# murE (UDP-N-acetylmuramoyl-L-alanyl-D-glutamate--2,6-diaminopimelate ligase), Pseudomonas aeruginosa

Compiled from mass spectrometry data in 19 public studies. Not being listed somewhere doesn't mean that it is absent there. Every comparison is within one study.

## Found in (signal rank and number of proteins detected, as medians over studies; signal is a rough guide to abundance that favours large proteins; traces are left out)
  cultured cells; rank 760 of 2700 (16 studies, middle half 660 to 900)
  cultured cells (Pseudomonas aeruginosa with Pseudomonas phage phiKZ); rank 810 of 3000 (2 studies, 700 to 930)
  cultured cells (Pseudomonas aeruginosa with Pseudomonas phage WCHPA-P1); rank 960 of 3400 (1 study)
  intracellular in epithelial cells (Pseudomonas aeruginosa with Homo sapiens); rank 2000 of 4200 (1 study)

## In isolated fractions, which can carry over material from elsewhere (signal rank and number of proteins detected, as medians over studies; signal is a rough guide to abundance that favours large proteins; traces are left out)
  cultured cells, cell surface; rank 230 of 930 (1 study)

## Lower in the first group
  oxaborole-resistant mutant 11 vs wild type, in Pseudomonas aeruginosa cultured in LB medium to early stationary phase: 1.7-fold (n=4)